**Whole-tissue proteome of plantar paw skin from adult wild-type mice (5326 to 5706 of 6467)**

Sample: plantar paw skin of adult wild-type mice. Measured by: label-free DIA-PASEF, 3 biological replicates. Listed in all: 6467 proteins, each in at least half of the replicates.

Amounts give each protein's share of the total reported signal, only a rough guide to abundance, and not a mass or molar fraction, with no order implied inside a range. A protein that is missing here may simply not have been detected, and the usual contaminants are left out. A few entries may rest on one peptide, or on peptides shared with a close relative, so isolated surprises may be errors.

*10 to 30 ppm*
Symbol	Accession	Name
Aadacl3	A2A7Z8	Arylacetamide deacetylase-like 3
Aar2	Q9D2V5	Protein AAR2 homolog
Ablim2	Q8BL65	Actin-binding LIM protein 2
Ackr1	Q9QUI6	Atypical chemokine receptor 1
Acot4	Q8BWN8	Peroxisomal succinyl-coenzyme A thioesterase
Acox2	Q9QXD1	Peroxisomal acyl-coenzyme A oxidase 2
Acoxl	Q9DBS4	Acyl-coenzyme A oxidase-like protein
Actr5	Q80US4	Actin-related protein 5
Actr8	Q8R2S9	Actin-related protein 8
Adarb1	Q91ZS8	Double-stranded RNA-specific editase 1
Adgre5	Q9Z0M6	Adhesion G protein-coupled receptor E5
Adgrf2	E9Q4J9	Adhesion G-protein coupled receptor F2
Ahdc1	Q6PAL7	Transcription factor Gibbin
Aif1	O70200	Allograft inflammatory factor 1
Aldh1a7	O35945	Aldehyde dehydrogenase, cytosolic 1
Alg11	Q3TZM9	GDP-Man:Man(3)GlcNAc(2)-PP-Dol alpha-1,2-mannosyltransferase
Anapc10	Q8K2H6	Anaphase-promoting complex subunit 10
Ankrd22	Q9D3J5	Ankyrin repeat domain-containing protein 22
Ap4m1	Q9JKC7	AP-4 complex subunit mu-1
Apba3	O88888	Amyloid-beta A4 precursor protein-binding family A member 3
Apom	Q9Z1R3	Apolipoprotein M
Arhgap45	Q3TBD2	Rho GTPase-activating protein 45
Arhgap5	P97393	Rho GTPase-activating protein 5
Arhgef18	Q6P9R4	Rho guanine nucleotide exchange factor 18
Arnt	P53762	Aryl hydrocarbon receptor nuclear translocator
Arsa	P50428	Arylsulfatase A
As3mt	Q91WU5	Arsenite methyltransferase
Asb6	Q91ZU1	Ankyrin repeat and SOCS box protein 6
Atg2a	Q6P4T0	Autophagy-related protein 2 homolog A
Atpaf1	Q811I0	ATP synthase mitochondrial F1 complex assembly factor 1
Atpaf2	Q91YY4	ATP synthase mitochondrial F1 complex assembly factor 2
Aven	Q9D9K3	Cell death regulator Aven
Awat2	Q6E1M8	Acyl-CoA wax alcohol acyltransferase 2
B3glct	Q8BHT6	Beta-1,3-glucosyltransferase
Baz1a	O88379	Bromodomain adjacent to zinc finger domain protein 1A
Becn1	O88597	Beclin-1
Bet1	O35623	BET1 homolog
Bin2	D3Z6Q9	Bridging integrator 2
Bloc1s3	Q5U5M8	Biogenesis of lysosome-related organelles complex 1 subunit 3
Borcs5	Q9D920	BLOC-1-related complex subunit 5
Brd7	O88665	Bromodomain-containing protein 7
Btbd11	Btbd11	
Bud13	Q8R149	BUD13 homolog
Calcrl	Q9R1W5	Calcitonin gene-related peptide type 1 receptor
Camsap1	A2AHC3	Calmodulin-regulated spectrin-associated protein 1
Caskin2	Q8VHK1	Caskin-2
Ccdc120	A2AEV7	Coiled-coil domain-containing protein 120
Ccdc134	Q8C7V8	Coiled-coil domain-containing protein 134
Ccdc137	Q8R0K4	Coiled-coil domain-containing protein 137
Cd180	Q62192	CD180 antigen
Cdkal1	Q91WE6	Threonylcarbamoyladenosine tRNA methylthiotransferase
Cep131	Q62036	Centrosomal protein of 131 kDa
Cep43	Q66JX5	Centrosomal protein 43
Cers2	Q924Z4	Ceramide synthase 2
Chaf1b	Q9D0N7	Chromatin assembly factor 1 subunit B
Chmp7	Q8R1T1	Charged multivesicular body protein 7
Ciao2a	Q9DCL2	Cytosolic iron-sulfur assembly component 2A
Ciao3	Q7TMW6	Cytosolic iron-sulfur assembly component 3
Clca3a1	Q9QX15	Calcium-activated chloride channel regulator 3A-1
Clcn4	Q61418	H(+)/Cl(-) exchange transporter 4
Cldn23	Q9D7D7	Claudin-23
Cldn3	Q9Z0G9	Claudin-3
Clk3	O35492	Dual specificity protein kinase CLK3
Cmip	Q9D486	C-Maf-inducing protein
Cog8	Q9JJA2	Conserved oligomeric Golgi complex subunit 8
Commd8	Q9CZG3	COMM domain-containing protein 8
Comtd1	Q8BIG7	Catechol O-methyltransferase domain-containing protein 1
Coro2b	Q8BH44	Coronin-2B
Cpe	Q00493	Carboxypeptidase E
Csnk1e	Q9JMK2	Casein kinase I isoform epsilon
Csnk1g3	Q8C4X2	Casein kinase I isoform gamma-3
Ctdnep1	Q3TP92	CTD nuclear envelope phosphatase 1
Ctdsp2	Q8BX07	Carboxy-terminal domain RNA polymerase II polypeptide A small phosphatase 2
Ctnnbip1	Q9JJN6	Beta-catenin-interacting protein 1
Ctu1	Q99J10	Cytoplasmic tRNA 2-thiolation protein 1
Cyb561	Q60720	Transmembrane ascorbate-dependent reductase CYB561
Cybb	Q61093	NADPH oxidase 2
Cyp2d26	Q8CIM7	Cytochrome P450 2D26
Cyth3	O08967	Cytohesin-3
Daglb	Q91WC9	Diacylglycerol lipase-beta
Dapk2	Q8VDF3	Death-associated protein kinase 2
Dbr1	Q923B1	Lariat debranching enzyme
Desi1	Q9CQT7	Desumoylating isopeptidase 1
Dgat1	Q9Z2A7	Diacylglycerol O-acyltransferase 1
Dhrs11	Q3U0B3	Dehydrogenase/reductase SDR family member 11
Dicer1	Q8R418	Endoribonuclease Dicer
Dmxl2	Q8BPN8	DmX-like protein 2
Dnajc16	Q80TN4	DnaJ homolog subfamily C member 16
Dnajc25	A2ALW5	DnaJ homolog subfamily C member 25
Dok2	O70469	Docking protein 2
Dph7	Q9CYU6	Diphthine methyltransferase
Dpy19l1	A6X919	Protein C-mannosyl-transferase DPY19L1
Dstyk	Q6XUX1	Dual serine/threonine and tyrosine protein kinase
Dtd1	Q9DD18	D-aminoacyl-tRNA deacylase 1
Dtd2	Q8BHA3	D-aminoacyl-tRNA deacylase 2
Dvl2/Dvl3	Q60838	Segment polarity protein dishevelled homolog DVL-2
Ears2	Q9CXJ1	Nondiscriminating glutamyl-tRNA synthetase EARS2, mitochondrial
Eef2kmt	Q3UZW7	Protein-lysine N-methyltransferase EEF2KMT
Eif4enif1	Q9EST3	Eukaryotic translation initiation factor 4E transporter
Eya3	P97480	Protein phosphatase EYA3
Fads3	Q9JJE7	Fatty acid desaturase 3
Fam210b	Q9D8B6	Protein FAM210B, mitochondrial
Fam241a	Q9CZL2	Uncharacterized protein FAM241A
Fbxl20	Q9CZV8	F-box/LRR-repeat protein 20
Fbxo38	Q8BMI0	F-box only protein 38
Fbxo4	Q8CHQ0	F-box only protein 4
Fbxo42	Q6PDJ6	F-box only protein 42
Fchsd1	Q6PFY1	F-BAR and double SH3 domains protein 1
Fez2	Q6TYB5	Fasciculation and elongation protein zeta-2
Fgfr1op2	Q9CRA9	FGFR1 oncogene partner 2 homolog
Fkbpl	O35450	FK506-binding protein-like
Fnbp4	Q6ZQ03	Formin-binding protein 4
Foxred1	Q3TQB2	FAD-dependent oxidoreductase domain-containing protein 1
Fv4	P11370	Retrovirus-related Env polyprotein from Fv-4 locus
Gabpb2	P81069	GA-binding protein subunit beta-2
Galc	P54818	Galactocerebrosidase
Gas1	Q01721	Growth arrest-specific protein 1
Gcfc2	Q8BKT3	Intron Large complex component GCFC2
Ggt6	Q6PDE7	Glutathione hydrolase 6
Glce	Q9EPS3	D-glucuronyl C5-epimerase
Gmcl1	Q920G9	Germ cell-less protein-like 1
Gpalpp1	Q69ZC8	GPALPP motifs-containing protein 1
Gpatch4	Q3TFK5	G patch domain-containing protein 4
Gpatch8	A2A6A1	G patch domain-containing protein 8
Gpn1	Q8VCE2	GPN-loop GTPase 1
Gramd4	Q8CB44	GRAM domain-containing protein 4
Grhl3	Q5FWH3	Grainyhead-like protein 3 homolog
Grk6	O70293	G protein-coupled receptor kinase 6
Grn	P28798	Progranulin
Gspt2	Q149F3	Eukaryotic peptide chain release factor GTP-binding subunit ERF3B
Gtf2e2	Q9D902	General transcription factor IIE subunit 2
Gtf3c2	Q8BL74	General transcription factor 3C polypeptide 2
Gucy1b1	O54865	Guanylate cyclase soluble subunit beta-1
Hapln1	Q9QUP5	Hyaluronan and proteoglycan link protein 1
Hikeshi	Q9DD02	Protein Hikeshi
Hira	Q61666	Protein HIRA
Hltf	Q6PCN7	Helicase-like transcription factor
Hmgcr	Q01237	3-hydroxy-3-methylglutaryl-coenzyme A reductase
Hypk	Q9CR41	Huntingtin-interacting protein K
Ifit1	Q64282	Antiviral innate immune response effector IFIT1
Ifit3	Q64345	Interferon-induced protein with tetratricopeptide repeats 3
Iglon5	Q8HW98	IgLON family member 5
Igsf3	Q6ZQA6	Immunoglobulin superfamily member 3
Il16	O54824	Pro-interleukin-16
Ints8	Q80V86	Integrator complex subunit 8
Iqsec1	Q8R0S2	IQ motif and SEC7 domain-containing protein 1
Irak3	Q8K4B2	Interleukin-1 receptor-associated kinase 3
Jarid2	Q62315	Protein Jumonji
Kcnj10	Q9JM63	ATP-sensitive inward rectifier potassium channel 10
Kctd10	Q922M3	BTB/POZ domain-containing adapter for CUL3-mediated RhoA degradation protein 3
Kctd4	Q9D7X1	BTB/POZ domain-containing protein KCTD4
Kdm2a	P59997	Lysine-specific demethylase 2A
Kdm5a	Q3UXZ9	Lysine-specific demethylase 5A
Kif16b	B1AVY7	Kinesin-like protein KIF16B
Klhdc4	Q921I2	Kelch domain-containing protein 4
Knop1	Q9Z2Q2	Lysine-rich nucleolar protein 1
Lamc3	Q9R0B6	Laminin subunit gamma-3
Letmd1	Q924L1	LETM1 domain-containing protein 1
Lifr	P42703	Leukemia inhibitory factor receptor
Lman2l	P59481	VIP36-like protein
Lmf1	Q3U3R4	Lipase maturation factor 1
Lrrc1/Scrib	Q80VQ1	Leucine-rich repeat-containing protein 1
Lrrn4cl	Q3TYX2	LRRN4 C-terminal-like protein
Madd	Q80U28	MAP kinase-activating death domain protein
Maged1	Q9QYH6	Melanoma-associated antigen D1
Map2k7	Q8CE90	Dual specificity mitogen-activated protein kinase kinase 7
Map3k6	Q9WTR2	Mitogen-activated protein kinase kinase kinase 6
Mapk8	Q91Y86	Mitogen-activated protein kinase 8
Max	P28574	Protein max
Mbd1	Q9Z2E2	Methyl-CpG-binding domain protein 1
Mcur1	Q9CXD6	Mitochondrial calcium uniporter regulator 1
Meak7	Q8K0P3	MTOR-associated protein MEAK7
Med14	A2ABV5	Mediator of RNA polymerase II transcription subunit 14
Med16	Q6PGF3	Mediator of RNA polymerase II transcription subunit 16
Med24	Q99K74	Mediator of RNA polymerase II transcription subunit 24
Mef2a	Q60929	Myocyte-specific enhancer factor 2A
Mgrn1	Q9D074	E3 ubiquitin-protein ligase MGRN1
Miga2	Q8BK03	Mitoguardin 2
Mlkl	Q9D2Y4	Mixed lineage kinase domain-like protein
Mlycd	Q99J39	Malonyl-CoA decarboxylase, mitochondrial
Mmp3	P28862	Stromelysin-1
Mmrn2	A6H6E2	Multimerin-2
Mospd1	Q8VEL0	Motile sperm domain-containing protein 1
Mrm3	Q5ND52	rRNA methyltransferase 3, mitochondrial
Mrpl18	Q9CQL5	Large ribosomal subunit protein uL18m
Mrpl20	Q9CQL4	Large ribosomal subunit protein bL20m
Mrpl27	Q99N92	Large ribosomal subunit protein bL27m
Mrps12	O35680	Small ribosomal subunit protein uS12m
Mrps28	Q9CY16	Small ribosomal subunit protein bS1m
Msto1	Q2YDW2	Protein misato homolog 1
Mtmr2	Q9Z2D1	Phosphatidylinositol-3,5-bisphosphate 3-phosphatase MTMR2
Mtmr3	Q8K296	Phosphatidylinositol-3,5-bisphosphate 3-phosphatase MTMR3
Nars2	Q8BGV0	Asparaginyl-tRNA synthetase
Ncald	Q91X97	Neurocalcin-delta
Ncam2	O35136	Neural cell adhesion molecule 2
Ncapg2	Q6DFV1	Condensin-2 complex subunit G2
Ncf4	P97369	Neutrophil cytosol factor 4
Nckipsd	Q9ESJ4	NCK-interacting protein with SH3 domain
Nde1/Ndel1	Q9CZA6	Nuclear distribution protein nudE homolog 1
Ndst1	Q3UHN9	Bifunctional heparan sulfate N-deacetylase/N-sulfotransferase 1
Ndufaf1	Q9CWX2	Complex I intermediate-associated protein 30, mitochondrial
Ndufaf7	Q9CWG8	Protein arginine methyltransferase NDUFAF7, mitochondrial
Nes	Q6P5H2	Nestin
Neu3	Q9JMH7	Sialidase-3
Nfasc	Q810U3	Neurofascin
Nfx1	B1AY10	Transcriptional repressor NF-X1
Ngdn	Q9DB96	Neuroguidin
Ngfr	Q9Z0W1	Tumor necrosis factor receptor superfamily member 16
Nhsl1	Q8CAF4	NHS-like protein 1
Noa1	Q9JJG9	Nitric oxide-associated protein 1
Noc3l	Q8VI84	Nucleolar complex protein 3 homolog
Noc4l	Q8BHY2	Nucleolar complex protein 4 homolog
Nom1	Q3UFM5	Nucleolar MIF4G domain-containing protein 1
Nradd	Q8CJ26	Death domain-containing membrane protein NRADD
Nrp1	P97333	Neuropilin-1
Nrxn1	Nrxn1	
Nsd3	Q6P2L6	Histone-lysine N-methyltransferase NSD3
Ntpcr	Q9CQA9	Cancer-related nucleoside-triphosphatase homolog
Nudt12	Q9DCN1	NAD-capped RNA hydrolase NUDT12
Nup58	Q8R332	Nucleoporin p58/p45
Oas1c	Q924S2	Inactive 2'-5' oligoadenylate synthetase 1C
Olfml2b	Q3V1G4	Olfactomedin-like protein 2B
Orc4	O88708	Origin recognition complex subunit 4
Orc5	Q9WUV0	Origin recognition complex subunit 5
Osbpl5	Q9ER64	Oxysterol-binding protein-related protein 5
Osbpl8	B9EJ86	Oxysterol-binding protein-related protein 8
Otub2	Q9CQX0	Ubiquitin thioesterase OTUB2
Paat	Q9D2Q3	ATPase PAAT
Pan2	Q8BGF7	PAN2-PAN3 deadenylation complex catalytic subunit Pan2
Pars2	Q8CFI5	Probable proline--tRNA ligase, mitochondrial
Pbk	Q9JJ78	Lymphokine-activated killer T-cell-originated protein kinase
Pdk2	Q9JK42	[Pyruvate dehydrogenase (acetyl-transferring)] kinase isozyme 2, mitochondrial
Pex10	B1AUE5	Peroxisome biogenesis factor 10
Pex11b	Q9Z210	Peroxisomal membrane protein 11B
Pglyrp1	O88593	Peptidoglycan recognition protein 1
Pgs1	Q8BHF7	CDP-diacylglycerol--glycerol-3-phosphate 3-phosphatidyltransferase, mitochondrial
Phf8	Q80TJ7	Histone lysine demethylase PHF8
Phkg1	P07934	Phosphorylase b kinase gamma catalytic chain, skeletal muscle/heart isoform
Phkg2	Q9DB30	Phosphorylase b kinase gamma catalytic chain, liver/testis isoform
Pik3cb	Q8BTI9	Phosphatidylinositol 4,5-bisphosphate 3-kinase catalytic subunit beta isoform
Pikfyve	Q9Z1T6	1-phosphatidylinositol 3-phosphate 5-kinase
Pip4p1	Q3TWL2	Type 1 phosphatidylinositol 4,5-bisphosphate 4-phosphatase
Pla2g7	Q60963	Platelet-activating factor acetylhydrolase
Pld4	Q8BG07	5'-3' exonuclease PLD4
Plekha2	Q9ERS5	Pleckstrin homology domain-containing family A member 2
Plekhm2	Q80TQ5	Pleckstrin homology domain-containing family M member 2
Plet1	Q8VEN2	Placenta-expressed transcript 1 protein
Pm20d1	Q8C165	N-fatty-acyl-amino acid synthase/hydrolase PM20D1
Pnpo	Q91XF0	Pyridoxine-5'-phosphate oxidase
Pold3	Q9EQ28	DNA polymerase delta subunit 3
Polr3b	P59470	DNA-directed RNA polymerase III subunit RPC2
Polr3g	Q6NXY9	DNA-directed RNA polymerase III subunit RPC7
Ppip5k1/Ppip5k2	A2ARP1	Inositol hexakisphosphate and diphosphoinositol-pentakisphosphate kinase 1
Ppm1f	Q8CGA0	Protein phosphatase 1F
Prkx	Q922R0	cAMP-dependent protein kinase catalytic subunit PRKX
Proc	P33587	Vitamin K-dependent protein C
Prpf39	Q8K2Z2	Pre-mRNA-processing factor 39
Pten	O08586	Phosphatidylinositol 3,4,5-trisphosphate 3-phosphatase and dual-specificity protein phosphatase PTEN
Pus7l	Q8CE46	Pseudouridylate synthase PUS7L
Pusl1	A2ADA5	tRNA pseudouridine synthase-like 1
Pwp1	Q99LL5	Periodic tryptophan protein 1 homolog
Rab3b	Q9CZT8	Ras-related protein Rab-3B
Rabepk	Q8VCH5	Rab9 effector protein with kelch motifs
Rabgap1l	A6H6A9	Rab GTPase-activating protein 1-like
Rac2	Q05144	Ras-related C3 botulinum toxin substrate 2
Rb1cc1	Q9ESK9	RB1-inducible coiled-coil protein 1
Rbfox2	Q8BP71	RNA binding protein fox-1 homolog 2
Rbm19	Q8R3C6	Probable RNA-binding protein 19
Rbm33	Q9CXK9	RNA-binding protein 33
Rgs12	Q8CGE9	Regulator of G-protein signaling 12
Rgs20	Q9QZB1	Regulator of G-protein signaling 20
Rhoc	Q62159	Rho-related GTP-binding protein RhoC
Rnaseh2c	Q9CQ18	Ribonuclease H2 subunit C
Rnasel	Q05921	2-5A-dependent ribonuclease
Rnf123	Q5XPI3	E3 ubiquitin-protein ligase RNF123
Rnf149	Q3U2C5	E3 ubiquitin-protein ligase RNF149
Rngtt	O55236	mRNA-capping enzyme
Rpp40	Q8R1F9	Ribonuclease P protein subunit p40
Rps6ka5	Q8C050	Ribosomal protein S6 kinase alpha-5
Rras2	P62071	Ras-related protein R-Ras2
Rsrc2	A2RTL5	Arginine/serine-rich coiled-coil protein 2
Samd9l	Q69Z37	Sterile alpha motif domain-containing protein 9-like
Sardh	Q99LB7	Sarcosine dehydrogenase, mitochondrial
Scaf4/Scaf8	Q7TSH6	SR-related and CTD-associated factor 4
Selenoh	Q3UQA7	Selenoprotein H
Selenos	Q9BCZ4	Selenoprotein S
Sergef	Q80YD6	Secretion-regulating guanine nucleotide exchange factor
Sharpin	Q91WA6	Sharpin
Sipa1l1	Q8C0T5	Signal-induced proliferation-associated 1-like protein 1
Slc12a5	Q91V14	Solute carrier family 12 member 5
Slc1a3	P56564	Excitatory amino acid transporter 1
Slc1a4	O35874	Neutral amino acid transporter A
Slc25a25	A2ASZ8	Mitochondrial adenyl nucleotide antiporter SLC25A25
Slc25a32	Q8BMG8	Solute carrier family 25 member 32
Slc25a51	Q5HZI9	Mitochondrial nicotinamide adenine dinucleotide transporter SLC25A51
Slc2a3	P32037	Solute carrier family 2, facilitated glucose transporter member 3
Slc34a2	Q9DBP0	Sodium-dependent phosphate transport protein 2B
Slc39a11	Q8BWY7	Zinc transporter ZIP11
Slc46a2	Q8CA03	Solute carrier family 46 member 2
Slc9a9	Q8BZ00	Sodium/hydrogen exchanger 9
Slit3	Q9WVB4	Slit homolog 3 protein
Slu7	Q8BHJ9	Pre-mRNA-splicing factor SLU7
Smap	Q9R0P4	Small acidic protein
Smarcd1	Q61466	SWI/SNF-related matrix-associated actin-dependent regulator of chromatin subfamily D member 1
Smtnl2	Q8CI12	Smoothelin-like protein 2
Smug1	Q6P5C5	Single-strand selective monofunctional uracil DNA glycosylase
Snrk	Q8VDU5	SNF-related serine/threonine-protein kinase
Snupn	Q80W37	Snurportin-1
Snx29	Q9D3S3	Sorting nexin-29
Sp2	Q9D2H6	Transcription factor Sp2
Srebf2	Q3U1N2	Sterol regulatory element-binding protein 2
Ssx2ip	Q8VC66	Afadin- and alpha-actinin-binding protein
Stn1	Q8K2X3	CST complex subunit STN1
Ston1	Q8CDJ8	Stonin-1
Sult4a1	P63046	Sulfotransferase 4A1
Synj2bp	Q9D6K5	Synaptojanin-2-binding protein
Taok2	Q6ZQ29	Serine/threonine-protein kinase TAO2
Tbc1d4	Q8BYJ6	TBC1 domain family member 4
Tbc1d5	Q80XQ2	TBC1 domain family member 5
Tbck	Q8BM85	TBC domain-containing protein kinase-like protein
Tbpl1	P62340	TATA box-binding protein-like 1
Tcf12	Q61286	Transcription factor 12
Tcn2	O88968	Transcobalamin-2
Tecpr1	Q80VP0	Tectonin beta-propeller repeat-containing protein 1
Thap4	Q6P3Z3	Peroxynitrite isomerase THAP4
Them4	Q3UUI3	Acyl-coenzyme A thioesterase THEM4
Timm21	Q8CCM6	Mitochondrial import inner membrane translocase subunit Tim21
Timmdc1	Q8BUY5	Complex I assembly factor TIMMDC1, mitochondrial
Tk1	P04184	Thymidine kinase, cytosolic
Tmbim1	Q8BJZ3	Protein lifeguard 3
Tmcc3	Q8R310	Transmembrane and coiled-coil domain protein 3
Tmem223	Q9CQE2	Transmembrane protein 223
Tmem263	Q9DAM7	Transmembrane protein 263
Tmod1	P49813	Tropomodulin-1
Tmsb4x	P20065	Thymosin beta-4
Tnmd	Q9EP64	Tenomodulin
Tnn	Q80Z71	Tenascin-N
Tor1b	Q9ER41	Torsin-1B
Tpcn1	Q9EQJ0	Two pore calcium channel protein 1
Tpmt	O55060	Thiopurine S-methyltransferase
Traf7	Q922B6	E3 ubiquitin-protein ligase TRAF7
Trim24	Q64127	Transcription intermediary factor 1-alpha
Trip4	Q9QXN3	Activating signal cointegrator 1
Trmt44	Q9D2Q2	Probable tRNA (uracil-O(2)-)-methyltransferase
Trp53i11	Q4QQM4	Tumor protein p53-inducible protein 11
Tsc22d4	Q9EQN3	TSC22 domain family protein 4
Tspan31	Q9CQ88	Tetraspanin-31
Ttc5	Q99LG4	Tetratricopeptide repeat protein 5
Tubgcp6	G5E8P0	Gamma-tubulin complex component 6
Txnip	Q8BG60	Thioredoxin-interacting protein
Txnrd2	Q9JLT4	Thioredoxin reductase 2, mitochondrial
Ubl3	Q9Z2M6	Ubiquitin-like protein 3
Ubp1	Q811S7	Upstream-binding protein 1
Uck1	P52623	Uridine-cytidine kinase 1
Upf2	A2AT37	Regulator of nonsense transcripts 2
Uqcrh	P99028	Cytochrome b-c1 complex subunit 6, mitochondrial
Urb1	Q571H0	Nucleolar pre-ribosomal-associated protein 1
Usp38	Q8BW70	Ubiquitin carboxyl-terminal hydrolase 38
Usp40	Q8BWR4	Ubiquitin carboxyl-terminal hydrolase 40
Usp46	P62069	Ubiquitin carboxyl-terminal hydrolase 46
Usp48	Q3V0C5	Ubiquitin carboxyl-terminal hydrolase 48
Uxt	Q9WTZ0	Protein UXT
Vars2	Q3U2A8	Valine--tRNA ligase, mitochondrial
Vill	Q91YD6	Villin-like protein
Vti1a	O89116	Vesicle transport through interaction with t-SNAREs homolog 1A
Wac	Q924H7	WW domain-containing adapter protein with coiled-coil
Washc3	Q9CR27	WASH complex subunit 3
Wbp4	Q61048	WW domain-binding protein 4
Wdr4	Q9EP82	tRNA (guanine-N(7)-)-methyltransferase non-catalytic subunit WDR4
Wdr45b	Q9CR39	WD repeat domain phosphoinositide-interacting protein 3
Wdr81	Q5ND34	WD repeat-containing protein 81
Wiz	O88286	Protein Wiz
Wrnip1	Q91XU0	ATPase WRNIP1
Wwp1	Q8BZZ3	NEDD4-like E3 ubiquitin-protein ligase WWP1
Yipf6	Q8BR70	Protein YIPF6
Yju2	Q9D6J3	Splicing factor YJU2
Yy1	Q00899	Transcriptional repressor protein YY1
Zdhhc3	Q8R173	Palmitoyltransferase ZDHHC3
Zfand2b	Q91X58	AN1-type zinc finger protein 2B
Zmym4	A2A791	Zinc finger MYM-type protein 4
Znf22	Q9ERU3	Zinc finger protein 22